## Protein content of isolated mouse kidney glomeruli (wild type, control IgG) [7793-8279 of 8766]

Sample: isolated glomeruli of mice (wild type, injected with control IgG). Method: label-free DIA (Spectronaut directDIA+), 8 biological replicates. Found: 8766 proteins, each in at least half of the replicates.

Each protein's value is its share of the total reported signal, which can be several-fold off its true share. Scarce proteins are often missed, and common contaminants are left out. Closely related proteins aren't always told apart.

| Gene | Accession | Amount (ppm) | Seen in |
| --- | --- | --- | --- |
| Eri1 | Q7TMF2 | 2.1 | 7/8 |
| Pax8 | Q00288 | 2.1 | 6/8 |
| Fbxo21 | Q8VDH1 | 2.1 | 8/8 |
| Prmt7 | Q922X9 | 2.1 | 8/8 |
| Rest | Q8VIG1 | 2.1 | 8/8 |
| Steap2 | Q8BWB6 | 2.1 | 8/8 |
| Fbxl8 | Q8CIG9 | 2.1 | 8/8 |
| Slc19a3 | Q99PL8 | 2.1 | 8/8 |
| Srxn1 | Q9D975 | 2.1 | 8/8 |
| Kctd5 | Q8VC57 | 2.1 | 8/8 |
| Fbh1 | Q8K2I9 | 2.1 | 8/8 |
| Plpp2 | Q9DAX2 | 2.1 | 8/8 |
| Mkrn1 | Q9QXP6 | 2.1 | 8/8 |
| Asxl2 | Q8BZ32 | 2.1 | 8/8 |
| Riok2 | Q9CQS5 | 2.1 | 8/8 |
| Lhfpl2 | Q8BGA2 | 2.1 | 8/8 |
| Atp6v1c2 | Q99L60 | 2.1 | 8/8 |
| Tyro3 | P55144 | 2.1 | 8/8 |
| Vill | Q91YD6 | 2.1 | 8/8 |
| Cep43 | Q66JX5 | 2.1 | 7/8 |
| Meak7 | Q8K0P3 | 2 | 8/8 |
| Nthl1 | O35980 | 2 | 8/8 |
| Synj2 | Q9D2G5 | 2 | 8/8 |
| Slc22a4 | Q9Z306 | 2 | 8/8 |
| Ppfia2 | Q8BSS9 | 2 | 8/8 |
| F7 | P70375 | 2 | 8/8 |
| Gcfc2 | Q8BKT3 | 2 | 8/8 |
| Reep2 | Q8VCD6 | 2 | 7/8 |
| Polrmt | Q8BKF1 | 2 | 8/8 |
| Siah1a | P61092 | 2 | 8/8 |
| Klhl42 | Q8BFQ9 | 2 | 8/8 |
| Orc2 | Q60862 | 2 | 8/8 |
| Hoxb7 | P09024 | 2 | 7/8 |
| Ddx55 | Q6ZPL9 | 2 | 8/8 |
| Rap1gap | A2ALS5 | 2 | 5/8 |
| Itgam | P05555 | 2 | 8/8 |
| Tmem38b | Q9DAV9 | 2 | 8/8 |
| Cdan1 | Q8CC12 | 2 | 8/8 |
| Cyld | Q80TQ2 | 2 | 8/8 |
| Tm2d3 | Q8BJ83 | 2 | 8/8 |
| Glmn | Q8BZM1 | 2 | 8/8 |
| Kiaa1328 | Q6NZK5 | 2 | 8/8 |
| Ttc33 | Q9D6K7 | 2 | 8/8 |
| Jagn1 | Q5XKN4 | 2 | 8/8 |
| Fastkd5 | Q7TMV3 | 2 | 7/8 |
| Fbxo33 | Q8VE08 | 2 | 8/8 |
| 4930523C07Rik | E9Q2T4 | 2 | 8/8 |
| Taf8 | Q9EQH4 | 2 | 8/8 |
| Acvr2a | P27038 | 2 | 8/8 |
| Il3ra | P26952 | 2 | 8/8 |
| Cdc123 | Q8CII2 | 2 | 8/8 |
| Setd1b | Q8CFT2 | 2 | 8/8 |
| Cdk1 | P11440 | 2 | 6/8 |
| Plcb2 | A3KGF7 | 2 | 8/8 |
| Nsmce1 | Q9D720 | 2 | 8/8 |
| Rffl | Q6ZQM0 | 2 | 8/8 |
| Ddhd2 | Q80Y98 | 2 | 8/8 |
| Ap1m2 | Q9WVP1 | 2 | 8/8 |
| Tdp2 | Q9JJX7 | 2 | 8/8 |
| Nepro | Q8R2U2 | 2 | 8/8 |
| Was | P70315 | 2 | 8/8 |
| Phlpp1 | Q8CHE4 | 2 | 8/8 |
| Mppe1 | Q80XL7 | 2 | 8/8 |
| Khnyn | Q80U38 | 2 | 8/8 |
| Rfx5 | Q9JL61 | 2 | 8/8 |
| Cep131 | Q62036 | 2 | 8/8 |
| Ggt7 | Q99JP7 | 2 | 8/8 |
| B3gat3 | P58158 | 2 | 8/8 |
| Riox2 | Q8CD15 | 2 | 8/8 |
| Nckap5l | Q6GQX2 | 2 | 8/8 |
| Minpp1 | Q9Z2L6 | 2 | 8/8 |
| Naip1 | Q9QWK5 | 2 | 8/8 |
| Gpihbp1 | Q9D1N2 | 2 | 8/8 |
| Kbtbd4 | Q8R179 | 2 | 8/8 |
| Ccnt2 | Q7TQK0 | 2 | 8/8 |
| Ndufaf6 | A2AIL4 | 2 | 8/8 |
| Apoa5 | Q8C7G5 | 2 | 8/8 |
| Epb42 | P49222 | 2 | 6/8 |
| Zfyve26 | Q5DU37 | 2 | 8/8 |
| Tlk2 | O55047 | 2 | 8/8 |
| Prickle1 | Q3U5C7 | 1.9 | 8/8 |
| Tril | Q9DBY4 | 1.9 | 7/8 |
| Mcrs1 | Q99L90 | 1.9 | 8/8 |
| Tsen34 | Q8BMZ5 | 1.9 | 8/8 |
| Ap4b1 | Q9WV76 | 1.9 | 8/8 |
| Nedd1 | P33215 | 1.9 | 8/8 |
| Prmt6 | Q6NZB1 | 1.9 | 8/8 |
| Usp30 | Q3UN04 | 1.9 | 8/8 |
| Prepl | Q8C167 | 1.9 | 8/8 |
| Sh3d21 | Q7TSG5 | 1.9 | 8/8 |
| Aox1 | O54754 | 1.9 | 7/8 |
| Eif5a2 | Q8BGY2 | 1.9 | 6/8 |
| Kremen1 | Q99N43 | 1.9 | 8/8 |
| Dhx33 | Q80VY9 | 1.9 | 8/8 |
| Manea | Q6NXH2 | 1.9 | 7/8 |
| Cerk | Q8K4Q7 | 1.9 | 8/8 |
| Ighmbp2 | P40694 | 1.9 | 8/8 |
| Eif2ak3 | Q9Z2B5 | 1.9 | 8/8 |
| Casd1 | Q7TN73 | 1.9 | 8/8 |
| Ecd | Q9CS74 | 1.9 | 7/8 |
| Nr2c1 | Q505F1 | 1.9 | 8/8 |
| Rnase4 | Q9JJH1 | 1.9 | 8/8 |
| Glce | Q9EPS3 | 1.9 | 8/8 |
| Riok1 | Q922Q2 | 1.9 | 8/8 |
| B3galt6 | Q91Z92 | 1.9 | 8/8 |
| Zfp11 | P10751 | 1.9 | 8/8 |
| Adamts16 | Q69Z28 | 1.9 | 8/8 |
| Apbb1ip | Q8R5A3 | 1.9 | 8/8 |
| Dpy19l3 | Q71B07 | 1.9 | 8/8 |
| Cnst | Q8CBC4 | 1.9 | 8/8 |
| Slc16a3 | P57787 | 1.9 | 8/8 |
| Tnip2 | Q99JG7 | 1.9 | 8/8 |
| Bbs2 | Q9CWF6 | 1.9 | 8/8 |
| Gys2 | Q8VCB3 | 1.9 | 8/8 |
| Rapgef5 | Q8C0Q9 | 1.9 | 8/8 |
| Dgcr2 | P98154 | 1.9 | 7/8 |
| Plce1 | Q8K4S1 | 1.9 | 8/8 |
| Uvssa | Q9D479 | 1.9 | 8/8 |
| Prdm15 | E9Q8T2 | 1.9 | 8/8 |
| Zfp334 | A2A4U6 | 1.9 | 7/8 |
| Cops7b | Q8BV13 | 1.9 | 8/8 |
| Tctn1 | Q8BZ64 | 1.9 | 8/8 |
| Sharpin | Q91WA6 | 1.9 | 6/8 |
| Mon1b | Q8BMQ8 | 1.9 | 8/8 |
| Caskin1 | Q6P9K8 | 1.9 | 7/8 |
| Ndufaf7 | Q9CWG8 | 1.9 | 8/8 |
| Asb6 | Q91ZU1 | 1.9 | 8/8 |
| Slc26a2 | Q62273 | 1.9 | 8/8 |
| Q91WD4 | Q91WD4 | 1.9 | 8/8 |
| Tmem87b | Q8BKU8 | 1.9 | 8/8 |
| Ube2e3 | P52483 | 1.9 | 8/8 |
| Nudt7 | Q99P30 | 1.9 | 8/8 |
| Ntpcr | Q9CQA9 | 1.9 | 8/8 |
| Ift27 | Q9D0P8 | 1.9 | 8/8 |
| Kiaa1671 | Q8BRV5 | 1.9 | 8/8 |
| Znf276 | Q8CE64 | 1.9 | 8/8 |
| Pomt2 | Q8BGQ4 | 1.8 | 8/8 |
| Apbb1 | Q9QXJ1 | 1.8 | 8/8 |
| Ppm1m | Q8BU27 | 1.8 | 8/8 |
| Megf8 | P60882 | 1.8 | 8/8 |
| Kdm1b | Q8CIG3 | 1.8 | 8/8 |
| Ing5 | Q9D8Y8 | 1.8 | 8/8 |
| Trak2 | Q6P9N8 | 1.8 | 8/8 |
| Dnajc21 | E9Q8D0 | 1.8 | 8/8 |
| Ulk1 | O70405 | 1.8 | 8/8 |
| Med19 | Q8C1S0 | 1.8 | 8/8 |
| Sdad1 | Q80UZ2 | 1.8 | 8/8 |
| Col6a6 | Q8C6K9 | 1.8 | 8/8 |
| Rhbdd2 | Q8VEK2 | 1.8 | 8/8 |
| Gja4 | P28235 | 1.8 | 8/8 |
| Rsrp1 | Q3UC65 | 1.8 | 8/8 |
| Atp1a3 | Q6PIC6 | 1.8 | 8/8 |
| Otud3 | B1AZ99 | 1.8 | 8/8 |
| Znf513 | Q6PD29 | 1.8 | 8/8 |
| Tbc1d12 | Q6A039 | 1.8 | 7/8 |
| Fbxl18 | E9PYR1 | 1.8 | 8/8 |
| Gan | Q8CA72 | 1.8 | 8/8 |
| Col14a1 | Q80X19 | 1.8 | 8/8 |
| Col3a1 | P08121 | 1.8 | 8/8 |
| Thap12 | Q9CUX1 | 1.8 | 8/8 |
| Trim2 | Q9ESN6 | 1.8 | 8/8 |
| Acat3 | Q80X81 | 1.8 | 7/8 |
| Atxn1 | P54254 | 1.8 | 8/8 |
| Q8K207 | Q8K207 | 1.8 | 8/8 |
| Gpat4 | Q8K2C8 | 1.8 | 8/8 |
| Snrnp35 | Q9D384 | 1.8 | 7/8 |
| Lrig1 | P70193 | 1.8 | 8/8 |
| Agtpbp1 | Q641K1 | 1.8 | 8/8 |
| Glb1l | Q8VC60 | 1.8 | 7/8 |
| Asns | Q61024 | 1.8 | 8/8 |
| Rel | P15307 | 1.8 | 8/8 |
| Tada2a | Q8CHV6 | 1.8 | 8/8 |
| Aar2 | Q9D2V5 | 1.8 | 8/8 |
| Fam193a | Q8CGI1 | 1.8 | 8/8 |
| Trim30d | E9PWL0 | 1.8 | 8/8 |
| Galnt11 | Q921L8 | 1.8 | 8/8 |
| Eya3 | P97480 | 1.8 | 8/8 |
| Fpgs | P48760 | 1.8 | 8/8 |
| Rnf34 | Q99KR6 | 1.8 | 8/8 |
| Tlr7 | P58681 | 1.8 | 8/8 |
| Dmrtc1b | Q2PMX6 | 1.8 | 5/8 |
| Xpo6 | Q924Z6 | 1.8 | 8/8 |
| Esrra | O08580 | 1.8 | 8/8 |
| Pja2 | Q80U04 | 1.8 | 8/8 |
| Zc3h3 | Q8CHP0 | 1.8 | 8/8 |
| Serac1 | Q3U213 | 1.8 | 8/8 |
| Ift46 | Q9DB07 | 1.8 | 8/8 |
| Zrsr2 | Q62377 | 1.8 | 8/8 |
| Dgkb | Q6NS52 | 1.8 | 8/8 |
| Prc1 | Q99K43 | 1.8 | 5/8 |
| Adnp2 | Q8CHC8 | 1.8 | 8/8 |
| Naip2 | Q9QUK4 | 1.8 | 8/8 |
| Slc9a7 | Q8BLV3 | 1.8 | 5/8 |
| Casc3 | Q8K3W3 | 1.8 | 8/8 |
| Nop53 | Q8BK35 | 1.8 | 8/8 |
| Ubn1 | Q4G0F8 | 1.8 | 8/8 |
| Nsmaf | O35242 | 1.8 | 8/8 |
| Zdhhc18 | Q5Y5T2 | 1.8 | 8/8 |
| Mnt | O08789 | 1.7 | 8/8 |
| Traf3ip2 | Q8N7N6 | 1.7 | 8/8 |
| Igkv16-104 | A0A0B4J1I1 | 1.7 | 7/8 |
| Dcaf4 | A0A1Y7VNZ0 | 1.7 | 8/8 |
| Hid1 | Q8R1F6 | 1.7 | 8/8 |
| Camsap3 | Q80VC9 | 1.7 | 8/8 |
| Ap5z1 | Q3U829 | 1.7 | 8/8 |
| Ppp1r1a | Q9ERT9 | 1.7 | 8/8 |
| Nom1 | Q3UFM5 | 1.7 | 8/8 |
| Hbp1 | Q8R316 | 1.7 | 8/8 |
| Itih2 | Q61703 | 1.7 | 8/8 |
| Suco | Q8C341 | 1.7 | 8/8 |
| Obi1 | Q8K2Y0 | 1.7 | 8/8 |
| Cyp2j6 | O54750 | 1.7 | 8/8 |
| Mapk11 | Q9WUI1 | 1.7 | 8/8 |
| Taf15 | Q8BQ46 | 1.7 | 8/8 |
| Cep152 | A2AUM9 | 1.7 | 8/8 |
| Hoxc10 | P31257 | 1.7 | 8/8 |
| Ccnl1 | Q52KE7 | 1.7 | 7/8 |
| Dhx40 | Q6PE54 | 1.7 | 8/8 |
| Stau2 | Q8CJ67 | 1.7 | 8/8 |
| Asb13 | Q8VBX0 | 1.7 | 7/8 |
| Eef2kmt | Q3UZW7 | 1.7 | 7/8 |
| Mfap5 | Q9QZJ6 | 1.7 | 8/8 |
| Sar1a | P36536 | 1.7 | 8/8 |
| Nkrf | Q8BY02 | 1.7 | 8/8 |
| Ttc8 | Q8VD72 | 1.7 | 8/8 |
| Tinf2 | Q9QXG9 | 1.7 | 8/8 |
| Sec22a | Q8BH47 | 1.7 | 8/8 |
| Pola2 | P33611 | 1.7 | 5/8 |
| Col6a4 | A2AX52 | 1.7 | 8/8 |
| Thumpd2 | Q9CZB3 | 1.7 | 8/8 |
| Fmo4 | Q8VHG0 | 1.7 | 8/8 |
| Sfswap | Q3USH5 | 1.7 | 8/8 |
| Slfn9 | B1ARD6 | 1.7 | 5/8 |
| Nek3 | Q9R0A5 | 1.7 | 8/8 |
| Rad54l2 | Q99NG0 | 1.7 | 8/8 |
| Ark2n | Q8BH50 | 1.7 | 7/8 |
| Mast3 | Q3U214 | 1.7 | 8/8 |
| Slc1a1 | P51906 | 1.7 | 7/8 |
| Jmjd7 | P0C872 | 1.7 | 8/8 |
| Usp11 | Q99K46 | 1.7 | 8/8 |
| Chst1 | Q9EQC0 | 1.7 | 8/8 |
| Tbc1d2 | B1AVH7 | 1.7 | 8/8 |
| Srr | Q9QZX7 | 1.7 | 8/8 |
| Itgal | P24063 | 1.7 | 8/8 |
| Castor1 | Q9CWQ8 | 1.7 | 8/8 |
| Usp38 | Q8BW70 | 1.7 | 8/8 |
| Gtdc1 | Q8BW56 | 1.7 | 8/8 |
| Wrn | O09053 | 1.7 | 8/8 |
| Cry1 | P97784 | 1.7 | 8/8 |
| Mrgbp | Q9DAT2 | 1.7 | 8/8 |
| Cdk6 | Q64261 | 1.7 | 8/8 |
| Nol8 | Q3UHX0 | 1.7 | 8/8 |
| Dgkg | Q91WG7 | 1.7 | 8/8 |
| A1cf | Q5YD48 | 1.7 | 6/8 |
| Stat5a | P42230 | 1.7 | 8/8 |
| Cdk14 | O35495 | 1.7 | 7/8 |
| Tent4b | Q68ED3 | 1.7 | 8/8 |
| Mitf | Q08874 | 1.7 | 8/8 |
| Gpn1 | Q8VCE2 | 1.7 | 8/8 |
| Nudt10/Nudt11 | P0C027 | 1.7 | 7/8 |
| Zbtb10 | E9Q8X5 | 1.7 | 8/8 |
| Arsk | Q9D2L1 | 1.7 | 8/8 |
| Gorab | Q8BRM2 | 1.6 | 8/8 |
| Treml1 | Q8K558 | 1.6 | 8/8 |
| Ppm1d | Q9QZ67 | 1.6 | 8/8 |
| Slit2 | Q9R1B9 | 1.6 | 6/8 |
| Trim34a | Q99PP6 | 1.6 | 8/8 |
| Armc9 | Q9D2I5 | 1.6 | 8/8 |
| Mpeg1 | A1L314 | 1.6 | 8/8 |
| Rnf169 | E9Q7F2 | 1.6 | 8/8 |
| Bmx | P97504 | 1.6 | 8/8 |
| Ugt8 | Q64676 | 1.6 | 4/8 |
| Dusp7 | Q91Z46 | 1.6 | 8/8 |
| N4bp1 | Q6A037 | 1.6 | 6/8 |
| P01665 | P01665 | 1.6 | 7/8 |
| Tspan33 | Q8R3S2 | 1.6 | 6/8 |
| Rfxank | Q9Z205 | 1.6 | 8/8 |
| Fam193b | Q3U2K0 | 1.6 | 8/8 |
| Zer1 | Q80ZJ6 | 1.6 | 8/8 |
| Xylt2 | Q9EPL0 | 1.6 | 8/8 |
| Smyd4 | Q8BTK5 | 1.6 | 6/8 |
| Kmt5c | Q6Q783 | 1.6 | 8/8 |
| Gpr39 | Q5U431 | 1.6 | 8/8 |
| Kdm8 | Q9CXT6 | 1.6 | 4/8 |
| Tada1 | Q99LM9 | 1.6 | 8/8 |
| Cnmd | Q9Z1F6 | 1.6 | 8/8 |
| Serpinf2 | Q61247 | 1.6 | 8/8 |
| Prr5 | Q812A5 | 1.6 | 8/8 |
| Cfi | Q61129 | 1.6 | 8/8 |
| Tlk1 | Q8C0V0 | 1.6 | 8/8 |
| Mgat4a | Q812G0 | 1.6 | 8/8 |
| Pltp | P55065 | 1.6 | 8/8 |
| Mrps21 | P58059 | 1.6 | 8/8 |
| Ddx52 | Q8K301 | 1.6 | 8/8 |
| Noa1 | Q9JJG9 | 1.6 | 8/8 |
| Epx | P49290 | 1.6 | 8/8 |
| Pomt1 | Q8R2R1 | 1.6 | 8/8 |
| Usp43 | Q8BUM9 | 1.6 | 8/8 |
| Rnaseh2b | Q80ZV0 | 1.6 | 8/8 |
| Kbtbd7 | G5E8C2 | 1.6 | 8/8 |
| Mid2 | Q9QUS6 | 1.6 | 8/8 |
| Mtmr14 | Q8VEL2 | 1.6 | 8/8 |
| Mfap3 | Q922T2 | 1.6 | 8/8 |
| Gprc5b | Q923Z0 | 1.6 | 8/8 |
| Slc38a2 | Q8CFE6 | 1.6 | 8/8 |
| Adipor1 | Q91VH1 | 1.6 | 8/8 |
| H2-Aa | P01910 | 1.6 | 7/8 |
| Poll | Q9QXE2 | 1.6 | 8/8 |
| Abcc9 | P70170 | 1.6 | 8/8 |
| Fsaf1 | Q8CIL4 | 1.6 | 8/8 |
| Pbx2 | O35984 | 1.6 | 8/8 |
| Naaa | Q9D7V9 | 1.6 | 8/8 |
| Lipc | P27656 | 1.6 | 7/8 |
| Cgrrf1 | Q8BMJ7 | 1.6 | 8/8 |
| Lzts3 | A2AHG0 | 1.6 | 8/8 |
| Spty2d1 | Q68FG3 | 1.6 | 8/8 |
| Camkmt | Q3U2J5 | 1.6 | 8/8 |
| Rtl1 | Q7M732 | 1.6 | 8/8 |
| Usp36 | B1AQJ2 | 1.6 | 8/8 |
| Rad18 | Q9QXK2 | 1.6 | 8/8 |
| Tnfaip3 | Q60769 | 1.6 | 8/8 |
| Cacna1f | Q9JIS7 | 1.6 | 5/8 |
| Ankrd12 | G5E893 | 1.6 | 8/8 |
| Atrnl1 | Q6A051 | 1.6 | 8/8 |
| Ddx59 | Q9DBN9 | 1.6 | 8/8 |
| Ptprc | P06800 | 1.6 | 8/8 |
| Vwa2 | Q70UZ7 | 1.6 | 8/8 |
| Sugp2 | Q8CH09 | 1.6 | 8/8 |
| Spred1 | Q924S8 | 1.6 | 8/8 |
| Adck2 | Q6NSR3 | 1.6 | 8/8 |
| Cir1 | Q9DA19 | 1.6 | 8/8 |
| Zfand1 | Q8BFR6 | 1.6 | 8/8 |
| Pex1 | Q5BL07 | 1.6 | 8/8 |
| Sgk1 | Q9WVC6 | 1.6 | 8/8 |
| Tecpr2 | Q3UH45 | 1.6 | 8/8 |
| Samd1 | D3YXK1 | 1.6 | 8/8 |
| Prcp | Q7TMR0 | 1.6 | 8/8 |
| Def8 | Q99J78 | 1.6 | 8/8 |
| Etfrf1 | Q91V16 | 1.6 | 6/8 |
| Mettl15 | Q9DCL4 | 1.6 | 8/8 |
| Abhd5 | Q9DBL9 | 1.6 | 8/8 |
| R3hdm2 | Q80TM6 | 1.6 | 8/8 |
| Nanp | Q9CPT3 | 1.6 | 8/8 |
| Aven | Q9D9K3 | 1.6 | 8/8 |
| Pkhd1 | E9PZ36 | 1.6 | 8/8 |
| Ssuh2 | Q8C3L1 | 1.6 | 8/8 |
| Eurl | Q9D7G4 | 1.6 | 8/8 |
| Cldn1 | O88551 | 1.6 | 8/8 |
| Kcnj15 | O88932 | 1.5 | 5/8 |
| Pign | Q9R1S3 | 1.5 | 8/8 |
| Orc4 | O88708 | 1.5 | 8/8 |
| Sfmbt1 | Q9JMD1 | 1.5 | 8/8 |
| Gtf2h1 | Q9DBA9 | 1.5 | 8/8 |
| Kdm4c | Q8VCD7 | 1.5 | 8/8 |
| Chd7 | A2AJK6 | 1.5 | 7/8 |
| Ccp110 | Q7TSH4 | 1.5 | 8/8 |
| Scaper | B2RXS3 | 1.5 | 8/8 |
| Arhgef28 | P97433 | 1.5 | 8/8 |
| Trim27 | Q62158 | 1.5 | 8/8 |
| Ltbr | P50284 | 1.5 | 8/8 |
| Smad6 | O35182 | 1.5 | 8/8 |
| Prom2 | Q3UUY6 | 1.5 | 5/8 |
| Sgsh | Q9EQ08 | 1.5 | 8/8 |
| Dnah5 | Q8VHE6 | 1.5 | 8/8 |
| Pik3cd | O35904 | 1.5 | 8/8 |
| Ank1 | Q02357 | 1.5 | 8/8 |
| Klhl26 | Q8BGY4 | 1.5 | 8/8 |
| Lrp6 | O88572 | 1.5 | 8/8 |
| Zfp407 | G3UVV3 | 1.5 | 8/8 |
| Trdmt1 | O55055 | 1.5 | 7/8 |
| Znf654 | Q9DAU9 | 1.5 | 8/8 |
| Atg4a | Q8C9S8 | 1.5 | 8/8 |
| Smyd2 | Q8R5A0 | 1.5 | 8/8 |
| Zcwpw2 | Q08EN7 | 1.5 | 5/8 |
| Ift88 | Q61371 | 1.5 | 5/8 |
| Mapk8ip3 | Q9ESN9 | 1.5 | 8/8 |
| Rab25 | Q9WTL2 | 1.5 | 7/8 |
| Tnfrsf21 | Q9EPU5 | 1.5 | 8/8 |
| Obsl1 | D3YYU8 | 1.5 | 8/8 |
| Nfatc4 | Q8K120 | 1.5 | 8/8 |
| Notch2 | O35516 | 1.5 | 8/8 |
| Btbd1 | P58544 | 1.5 | 7/8 |
| Gnptab | Q69ZN6 | 1.5 | 8/8 |
| Kdm4a | Q8BW72 | 1.5 | 5/8 |
| Cxxc5 | Q91WA4 | 1.5 | 8/8 |
| Nectin1 | Q9JKF6 | 1.5 | 8/8 |
| Mtmr4 | Q91XS1 | 1.5 | 7/8 |
| Castor2 | Q8CAB8 | 1.5 | 8/8 |
| Mttp | O08601 | 1.5 | 7/8 |
| F8 | Q06194 | 1.5 | 8/8 |
| Bbs4 | Q8C1Z7 | 1.5 | 8/8 |
| Mpnd | Q3TV65 | 1.5 | 8/8 |
| St3gal5 | O88829 | 1.5 | 8/8 |
| Nsd2 | Q8BVE8 | 1.5 | 6/8 |
| Dnmbp | Q6TXD4 | 1.5 | 8/8 |
| Psmg3 | Q9CZH3 | 1.5 | 8/8 |
| Txnl4a | P83877 | 1.5 | 8/8 |
| Pitpnm3 | Q3UHE1 | 1.5 | 8/8 |
| Rnf6 | Q9DBU5 | 1.5 | 8/8 |
| Tubgcp5 | Q8BKN5 | 1.5 | 8/8 |
| Dnajc12 | Q9R022 | 1.5 | 7/8 |
| Pfkfb3 | A2AUP5 | 1.5 | 8/8 |
| Pphln1 | Q8K2H1 | 1.5 | 8/8 |
| Cflar | O35732 | 1.5 | 8/8 |
| Emc9 | Q9DB76 | 1.5 | 8/8 |
| Pcnx3 | Q8VI59 | 1.5 | 8/8 |
| Rab40c | Q8VHQ4 | 1.5 | 8/8 |
| Enpp2 | Q9R1E6 | 1.5 | 6/8 |
| Fbxo42 | Q6PDJ6 | 1.5 | 8/8 |
| Mospd1 | Q8VEL0 | 1.5 | 7/8 |
| Reln | Q60841 | 1.4 | 8/8 |
| Taf11 | Q99JX1 | 1.4 | 4/8 |
| Sinhcaf | Q8C8M1 | 1.4 | 7/8 |
| Cybb | Q61093 | 1.4 | 7/8 |
| Ing1 | Q9QXV3 | 1.4 | 8/8 |
| Dicer1 | Q8R418 | 1.4 | 8/8 |
| Rnf19a | P50636 | 1.4 | 8/8 |
| Scmh1 | Q8K214 | 1.4 | 8/8 |
| Atxn7 | Q8R4I1 | 1.4 | 7/8 |
| Znf436 | Q8BPP0 | 1.4 | 7/8 |
| Atat1 | Q8K341 | 1.4 | 8/8 |
| Adcy3 | Q8VHH7 | 1.4 | 8/8 |
| Dcaf6 | Q9DC22 | 1.4 | 8/8 |
| Plxnc1 | Q9QZC2 | 1.4 | 8/8 |
| Cmklr1 | P97468 | 1.4 | 8/8 |
| F13b | Q07968 | 1.4 | 8/8 |
| Fhip2b | Q80YR2 | 1.4 | 8/8 |
| Lyz1 | P17897 | 1.4 | 8/8 |
| Utp25 | Q8BTT6 | 1.4 | 8/8 |
| Mpp3 | O88910 | 1.4 | 8/8 |
| Nfrkb | Q6PIJ4 | 1.4 | 8/8 |
| Ttpa | Q8BWP5 | 1.4 | 8/8 |
| Gmip | Q6PGG2 | 1.4 | 8/8 |
| Col5a2 | Q3U962 | 1.4 | 8/8 |
| Eaf1 | Q9D4C5 | 1.4 | 8/8 |
| Adap2 | Q8R2V5 | 1.4 | 8/8 |
| Cep97 | Q9CZ62 | 1.4 | 8/8 |
| Tmem17 | Q8K0U3 | 1.4 | 5/8 |
| F10 | O88947 | 1.4 | 8/8 |
| Unc5c | O08747 | 1.4 | 8/8 |
| Adat2 | Q6P6J0 | 1.4 | 7/8 |
| Cyp4v2 | Q9DBW0 | 1.4 | 8/8 |
| Chst12 | Q99LL3 | 1.4 | 8/8 |
| Ntaq1 | Q80WB5 | 1.4 | 8/8 |
| Alms1 | Q8K4E0 | 1.4 | 6/8 |
| Zdhhc1 | Q8R0N9 | 1.4 | 8/8 |
| Rcn3 | Q8BH97 | 1.4 | 8/8 |
| Them7 | Q9DCP4 | 1.4 | 8/8 |
| Chst2 | Q80WV3 | 1.4 | 7/8 |
| Kl | O35082 | 1.4 | 7/8 |
| Kif3c | O35066 | 1.4 | 8/8 |
| Ncoa6 | Q9JL19 | 1.4 | 8/8 |
| Ninj1 | O70131 | 1.4 | 8/8 |
| Nynrin | Q5DTZ0 | 1.4 | 8/8 |
| Maml2 | F6U238 | 1.4 | 7/8 |
| Ntrk2 | P15209 | 1.4 | 8/8 |
| Ltbp4 | Q8K4G1 | 1.4 | 8/8 |
| Tatdn3 | Q3U1C6 | 1.4 | 8/8 |
| Pcgf5 | Q3UK78 | 1.4 | 7/8 |
| Golt1b | Q9CR60 | 1.4 | 8/8 |
| Tbkbp1 | A2A9T0 | 1.4 | 8/8 |
| Ces3a | Q63880 | 1.4 | 7/8 |
| Rttn | Q8R4Y8 | 1.4 | 8/8 |
| Atg4d | Q8BGV9 | 1.4 | 8/8 |
| Mturn | Q8CGA4 | 1.4 | 7/8 |
| Bmpr1a | P36895 | 1.4 | 6/8 |
| Ccdc69 | Q3TCJ8 | 1.4 | 8/8 |
| Abhd17c | Q8VCV1 | 1.4 | 7/8 |
| Cyp4f16 | Q99N17 | 1.4 | 8/8 |
| Pkn3 | Q8K045 | 1.3 | 6/8 |
| Dapp1 | Q9QXT1 | 1.3 | 8/8 |
| Wdr83 | Q9DAJ4 | 1.3 | 8/8 |
| Ankrd49 | Q8VE42 | 1.3 | 8/8 |
| Pon1 | P52430 | 1.3 | 8/8 |
| Nubp1 | Q9R060 | 1.3 | 8/8 |
| Tasor2 | Q5DTT3 | 1.3 | 8/8 |
| Entpd7 | Q3TCT4 | 1.3 | 8/8 |
| Dcun1d4 | Q8CCA0 | 1.3 | 8/8 |
| Dennd4b | Q3U1Y4 | 1.3 | 8/8 |
| Kazn | Q69ZS8 | 1.3 | 8/8 |
| Dck | P43346 | 1.3 | 6/8 |
| Bahd1 | Q497V6 | 1.3 | 6/8 |
| Kmt2e | Q3UG20 | 1.3 | 8/8 |
| Tchp | Q3TVW5 | 1.3 | 8/8 |
| Rusc2 | Q80U22 | 1.3 | 8/8 |
| Telo2 | Q9DC40 | 1.3 | 7/8 |
| Trmt13 | Q8BYH3 | 1.3 | 7/8 |